== SUCO (SUN domain-containing ossification factor), Homo sapiens ==

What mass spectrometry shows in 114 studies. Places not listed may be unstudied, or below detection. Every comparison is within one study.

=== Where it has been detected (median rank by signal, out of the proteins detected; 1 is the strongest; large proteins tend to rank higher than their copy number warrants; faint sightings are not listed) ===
- ARPE-19 cells [no. 2500 of 8300 (1 study)]
- NCI-H929 cells [no. 2900 of 8500 (1 study)]
- iPSC-derived cardiomyocytes [no. 3500 of 11000 (1 study)]
- MRC-5 cells (Homo sapiens with Simian adenovirus Y25 with Severe acute respiratory syndrome coronavirus 2) [no. 2600 of 5900 (1 study)]
- trophectoderm-like cells [no. 3600 of 8600 (1 study)]
- MRC-5 cells [no. 3000 of 5900 (1 study)]
- COR-L24 cells [no. 3600 of 8500 (1 study)]
- hTERT RPE-1 cells [no. 3400 of 7100 (1 study)]
- astrocytes (Homo sapiens with Human immunodeficiency virus 1 with Severe acute respiratory syndrome coronavirus 2) [no. 3100 of 5600 (1 study)]
- astrocytes (Homo sapiens with Severe acute respiratory syndrome coronavirus 2) [no. 3200 of 5600 (1 study)]
- Calu-3 cells [no. 3700 of 7400 (2 studies, 2700 to 4600)]
- NB1 cells [no. 3500 of 6700 (1 study)]
- anterior lens capsule [no. 3200 of 5500 (1 study)]
- Merkel cell carcinoma xenograft tumor (Homo sapiens with Mus musculus) [no. 4400 of 11000 (1 study)]
- astrocytes [no. 3300 of 5600 (1 study)]
- TT cells [no. 4000 of 8100 (1 study)]
- mesenchymal stem cells [no. 3800 of 6900 (2 studies, 2500 to 5000)]
- SU.86.86 cells [no. 4000 of 7900 (1 study)]
- BT-20 cells [no. 4100 of 8100 (1 study)]
- fibroblasts (Homo sapiens with Human betaherpesvirus 5) [no. 3800 of 6900 (1 study)]
- 2-cell embryo [no. 3700 of 6100 (1 study)]
- PC-3 cells [no. 4200 of 7500 (5 studies, 3700 to 5000)]
- proximal tubular epithelial cells [no. 4000 of 6400 (1 study)]
- HMC3 cells [no. 4500 of 8100 (2 studies, 3800 to 5300)]
- 22Rv1 cells [no. 4300 of 7300 (1 study)]
- JJN-3 cells [no. 4700 of 8400 (1 study)]
- iPSC-derived neural cells [no. 4600 of 8300 (1 study)]
- renal proximal tubular epithelial cells (Homo sapiens with BK polyomavirus) [no. 4100 of 6400 (1 study)]
- Huh7 cells (Homo sapiens with MERS coronavirus) [no. 4200 of 6900 (1 study)]
- renal proximal tubular epithelial cells [no. 4100 of 6400 (1 study)]
- embryoid bodies [no. 5100 of 9500 (1 study)]
- Flp-In T-REx 293 cells [no. 4800 of 8300 (1 study)]
- A549 cells (Homo sapiens with Influenza A virus) [no. 4900 of 8800 (2 studies, 4500 to 5400)]
- fibroblasts [no. 4400 of 6800 (1 study)]
- induced pluripotent stem cells [no. 5200 of 9600 (1 study)]
- LS1034 cells [no. 4800 of 7900 (1 study)]
- HEK293 cells [no. 4700 of 7200 (2 studies, 2400 to 7000)]
- SK-MEL-28 cells [no. 5800 of 11000 (1 study)]
- cholangiocytes [no. 4800 of 7500 (1 study)]
- Huh7 cells [no. 5200 of 8600 (4 studies, 4200 to 6300)]
- kidney tubular epithelial cells [no. 5400 of 9200 (1 study)]
- HEK293T cells [no. 5100 of 8200 (2 studies, 3400 to 6900)]
- GSC456 glioblastoma stem cells [no. 4800 of 7000 (1 study)]
- iPSC-derived astrocytes (Homo sapiens with JC polyomavirus) [no. 4900 of 7600 (1 study)]
- HT-1080 cells [no. 5300 of 8500 (2 studies, 5200 to 5300)]
- 1BR3-hTERT cells [no. 4900 of 7400 (1 study)]
- placenta barrier model [no. 4800 of 7000 (1 study)]
- MDA-MB-231 cells [no. 5000 of 7700 (3 studies, 4400 to 5500)]
- MCF7 and T47D cells [no. 5000 of 7400 (1 study)]
- D283 Med cells [no. 5800 of 9600 (1 study)]
- induced neurons [no. 5400 of 8100 (2 studies, 4400 to 6300)]
- foreskin fibroblasts [no. 5700 of 9000 (1 study)]
- SH-SY5Y cells [no. 5900 of 9400 (3 studies, 3900 to 6400)]
- prostate cancer cells [no. 5600 of 8400 (2 studies, 4900 to 6200)]
- cerebral organoids [no. 5400 of 7800 (1 study)]
- MCF7 cells [no. 5900 of 8700 (2 studies, 5800 to 6000)]
- embryonic stem cells [no. 6300 of 9300 (2 studies, 6000 to 6600)]
- LS180 cells [no. 7200 of 11000 (1 study)]
- HCT116 cells [no. 7300 of 11000 (1 study)]

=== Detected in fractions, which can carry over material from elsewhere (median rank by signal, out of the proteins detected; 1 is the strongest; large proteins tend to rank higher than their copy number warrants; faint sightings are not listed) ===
- A549 cells, early endosomes (Homo sapiens with Influenza A virus) [no. 570 of 7400 (1 study)]
- HEK293T cells, REEP5-positive ER membrane vesicles [no. 580 of 3700 (1 study)]
- A549 cells, late endosomes (Homo sapiens with Influenza A virus) [no. 820 of 7200 (1 study)]
- PC-3 cells, membranes [no. 1200 of 4600 (1 study)]

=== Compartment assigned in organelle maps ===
- endoplasmic reticulum [U2OS cells, HEK293 cells, iNeurons, A549 cells]

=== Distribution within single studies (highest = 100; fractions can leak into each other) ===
- biliary tract cancer cell lines 100, soft tissue cancer cell lines 34, prostate cancer cell lines 32, urinary tract cancer cells 31, down to pleura cancer cell lines 16
- SUM185PE cells 100, HCC2157 cells 74, MDA-MB-453 cells 41, HCC1937 cells 39, down to MDA-MB-468 cells 34
- embryoid bodies 100, foreskin fibroblasts 64, embryonic stem cells 50
- 697 cells 100, MHH-CALL-3 cells 92, Kasumi-2 cells 91, MN-60 cells 88, down to KOPN-8 cells 39
- RPE1 cells 100, U2OS cells 39, HEK293T cells 34, HCT116 cells 26
- fractions of HEK293T cells: REEP5-positive ER membrane vesicles 100, microsomes 17, whole 7
- fractions of MDA-MB-231 cells: motile vesicles 100, large extracellular vesicles 78, blebbisomes 35

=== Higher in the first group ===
- influenza A virus infection (18 h) vs mock — human A549 cells — 1.6× (n=3)
- osteogenic induction for 14 days vs growth medium (day 0), mock control cells — human ASC/TERT1 adipose-derived mesenchymal stem cells carrying an empty vector — 2.2× (n=3)
- EBV infection (2 days) vs uninfected — primary B cells isolated from human peripheral blood and cultured — 1.6× (n=3)
- ancestral SARS-CoV-2 (7 days) vs UV-inactivated ancestral virus — human Calu-3 lung adenocarcinoma cells — 1.4× (n=3)
- ancestral SARS-CoV-2 (7 days) vs not infected — human Calu-3 lung adenocarcinoma cells — 1.3× (n=3)
- alpha variant SARS-CoV-2 (7 days) vs not infected — human Calu-3 lung adenocarcinoma cells — 1.3× (n=3)
- embryoid bodies vs iPSCs — embryoid bodies differentiated from human hi12 iPSCs vs human hi12 induced pluripotent stem cells — 1.8× (n=3)
- embryoid body differentiation vs undifferentiated stem cells — embryoid bodies differentiated from human H9 embryonic stem cells vs human H9 embryonic stem cells — 1.9× (n=3)
- embryoid body differentiation vs undifferentiated stem cells — embryoid bodies differentiated from human HS980 embryonic stem cells vs human HS980 embryonic stem cells — 1.7× (n=3)
- auxin-induced UPF1 depletion (24 h) vs DMSO — human HCT116 cells with auxin-inducible degron-tagged UPF1 — 1.5× (n=4)
- chronic heat stress 39 °C for 4 days vs 37 °C, wild type — human HEK293T cells — 1.9× (n=3)
- chronic heat stress 39 °C for 4 days vs 37 °C, Hsp90α knockout — human HEK293T cells — 1.9× (n=3)
- MG132 vs DMSO in complete medium — human HEK293T cells — 2.2× (n=4)
- induced hepatocytes vs iPSCs, both control — induced hepatocytes differentiated from human iPSCs in culture vs human induced pluripotent stem cells — 2.2× (n=5)
- Ngn2-induced neurons (18 days) vs hiPSCs — human hiPSC-derived Ngn2-induced neurons vs human hiPSCs — 12× (n=2)
- day 1 vs day 0 of neuronal differentiation — H9 human embryonic stem cells differentiating into induced neurons by NGN2 induction — 1.4× (n=2)
- ATG12 knockout vs wild type — human H9 embryonic stem cell-derived induced neurons at day 20 of differentiation — 1.3× (n=4)
- day 14 of neuronal induction vs undifferentiated iPSCs — human iPSC-derived cells carrying doxycycline-inducible NGN2, cultured feeder-free — 2.1× (n=3)
- day 17 of differentiation vs day 0 — human induced pluripotent stem cells differentiated into keratinocytes in culture — 2.8× (n=5)
- day 4 of differentiation vs day 0 iPSCs — human Ff-I01 iPSCs differentiated into hepatocyte-like cells in 2D culture — 3.7× (n=2)
- day 7 of differentiation vs day 0 iPSCs — human Ff-I01 iPSCs differentiated into hepatocyte-like cells in 2D culture — 4.7× (n=3)
- day 9 of differentiation vs day 0 iPSCs — human Ff-I01 iPSCs differentiated into hepatocyte-like cells in 2D culture — 4.2× (n=3)
- day 11 of differentiation vs day 0 iPSCs — human Ff-I01 iPSCs differentiated into hepatocyte-like cells in 2D culture — 4.2× (n=3); this study has 3 more such comparisons
- STARD7 shRNA knockdown vs control shRNA — human MCF7 breast cancer cells — 2.1× (n=3)
- palbociclib (7 days) vs DMSO, in serum-containing medium — human MDA-MB-231 breast cancer cells — 1.3× (n=2)
- palbociclib (7 days) vs DMSO, serum-free medium for the last 24 h — human MDA-MB-231 breast cancer cells — 1.3× (n=3)
- doxycycline-induced CDS2 knockout vs DMSO vehicle — human OMM2.5 uveal melanoma cells expressing Cas9 with a doxycycline-inducible CDS2 sgRNA — 1.6× (n=3)
- 5 uM brequinar (24 h) vs DMSO — human PaTu-8988T pancreatic cancer cells — 1.4× (n=3)
- PC3 prostate cancer cells vs benign RWPE-1 cells, both in MEM — human PC3 prostate cancer cells vs human RWPE-1 benign prostate epithelial cells — 2.9× (n=3)
- compound T (48 h) vs DMSO — human PC3 cells — 1.7× (n=3)
- day 3 vs day 0 of neuronal induction, 2D culture — human ReNcell neural stem cells differentiated into neurons — 1.6× (n=2)
- day 8 vs day 0 of neuronal induction, 2D culture — human ReNcell neural stem cells differentiated into neurons — 1.8× (n=2)
- day 18 vs day 0 of neuronal induction, 2D culture — human ReNcell neural stem cells differentiated into neurons — 2.2× (n=2)
- palbociclib 6 days vs 2 days — human RPE1 cells arrested in G1 with palbociclib — 1.4× (n=3)
- palbociclib alone (enlarged) vs palbociclib plus Torin1 for 6 days — human RPE1 cells arrested in G1 with palbociclib — 1.4× (n=3)
- differentiation for 10 days vs undifferentiated, wild type — human SH-SY5Y neuroblastoma cells — 1.8× (n=3)
- CDS2 knockout vs control sgRNA — human SK-MEL-2 melanoma cells — 1.8× (n=4)
- hypoxia vs normoxia, both at pH 6.4 — human SW1222 colorectal cancer cells — 3.4× (n=3)
- acidic pH 6.4 vs pH 7.4, both in hypoxia — human SW1222 colorectal cancer cells — 2.8× (n=3)

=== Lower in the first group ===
- SARS-CoV-2 infection (24 h) vs mock — human Calu-3 cells — 1.5× (n=3)
- Torin vs DMSO — cultured human cells (FamC set) — 1.5× (n=4)
- gefitinib-resistant HCC827/GR vs parental HCC827 — human HCC827 lung adenocarcinoma cells — 2× (n=3)
- abasic-modified miR-34a vs negative control siRNA — human HEK293T cells — 1.4× (n=5)
- wheldone (1 µM, 24 h) vs DMSO — human OV231 ovarian cancer cells — 1.5× (n=3)
- signet ring carcinoma cells vs non-cancerous epithelial cells — laser-microdissected cells from formalin-fixed prostate tissue of a patient with signet ring cell carcinoma — 2× (n=3)
- MPP8 knockout vs non-targeting control — human SK-N-BE2 neuroblastoma cells expressing Cas9 — quantified only in NTC control (n=3)

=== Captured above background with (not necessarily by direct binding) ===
- TurboID-TMEM120A vs TurboID-NES — streptavidin pull-downs from ER membrane fractions of human HEK293T cells treated with oleic acid — 7.1× (n=3)
- Ac4GalNAz-labelled pull-down vs vehicle (DMSO) pull-down — streptavidin pull-downs of newly synthesized extracellular matrix proteins from human NCI-H358 lung carcinoma cells grown in decellularized rat lung scaffolds — quantified only in scaffold Ac4GalNAz (n=3)
- HILPDA-TurboID pull-down vs NES-TurboID pull-down — streptavidin pull-downs from human RCC4 clear cell renal carcinoma cells expressing TurboID fusions — quantified only in HILPDA bait (n=2)
- miniTurbo-mCherry-p62 proximity labelling vs mCherry-p62 without miniTurbo — streptavidin pull-downs of biotinylated proteins from human RPE1 cells stably expressing mCherry-p62 — 2× (n=4)
- APEX2-ULK1 wild type vs APEX2 alone, both tethered to mitochondria — APEX2 proximity-labelling streptavidin pull-downs from human U2OS Flp-In T-REx cells expressing mitochondria-anchored FRB-FIS1 — quantified only in ULK1 wild-type (n=3)

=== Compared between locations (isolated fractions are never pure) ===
- microsomes vs cell lysate — human HEK293T cells expressing cleavable epitope-tagged REEP5 — 2.2× higher (n=3)

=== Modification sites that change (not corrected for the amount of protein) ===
- S1073 phosphorylation (Q9UBS9): glucagon vs vehicle — human hepatocellular carcinoma cells, phosphopeptide-enriched — 3.3× higher (n=4)
- S1081 phosphorylation (Q9UBS9): cisplatin for 24 h vs untreated, V5-CT45 cells — human OVCAR5 ovarian cancer cells — 1.8× lower (n=4)
- S1081 phosphorylation (Q9UBS9): vvDD-IL2 vaccinia virus infection vs mock — human PANC-1 pancreatic carcinoma cells — 1.4× higher (n=4)
- S1081 phosphorylation (Q9UBS9): okadaic acid vs untreated — human retinal pigment epithelial cells — 1.5× lower (n=3)
- S1081 phosphorylation (Q9UBS9): 4 days vs 0 min of differentiation — human pluripotent stem cells differentiating into cerebral organoids — 1.6× higher (n=4)
- S1081 phosphorylation (Q9UBS9): 8 days vs 0 min of differentiation — human pluripotent stem cells differentiating into cerebral organoids — 1.6× higher (n=4)
- S1103 phosphorylation (Q9UBS9): MRTX1257 (24 h) vs DMSO — human NCI-H358 lung cancer cells — 2.4× lower (n=4)
- S1103 phosphorylation (Q9UBS9): copanlisib (24 h) vs vehicle control (24 h) — human pancreatic ductal adenocarcinoma cells — 1.6× lower (n=3)
- S1103 phosphorylation (Q9UBS9): okadaic acid vs untreated — human retinal pigment epithelial cells — 1.4× lower (n=3)
- S1207 phosphorylation (Q9UBS9): vvDD-IL2 vaccinia virus infection vs mock — human PANC-1 pancreatic carcinoma cells — 1.7× higher (n=4)
- S1226 phosphorylation (Q9UBS9): hypoxia and glucose deprivation vs normoxia and glucose-replete — human 5637 bladder cancer cells — 3.6× higher (n=3)
- S1226 phosphorylation (Q9UBS9): 10% serum (10 min) vs untreated — human DLD-1 cells — 1.6× lower (n=4)
- S1226 phosphorylation (Q9UBS9): 10% serum (10 min) vs untreated — human HaCaT cells — 1.6× lower (n=4)
- S1229 phosphorylation (Q9UBS9): USP7 inhibitor (2 h) vs untreated — human retinal pigment epithelial cells — 1.6× lower (n=3)
- S1229 phosphorylation (Q9UBS9): 4 days vs 0 min of differentiation — human pluripotent stem cells differentiating into cerebral organoids — 1.6× higher (n=4)
- S1229 phosphorylation (Q9UBS9): 8 days vs 0 min of differentiation — human pluripotent stem cells differentiating into cerebral organoids — 1.6× higher (n=4)
- T1072 phosphorylation (Q9UBS9): DYRK1B-SFB overexpression (doxycycline, 36 h) vs DYRK1B control line — human RPE1 epithelial cells — 1.3× higher (n=2)
- Y1095 phosphorylation (Q9UBS9): MRTX1257 (24 h) vs DMSO — human NCI-H358 lung cancer cells — 2.1× lower (n=4)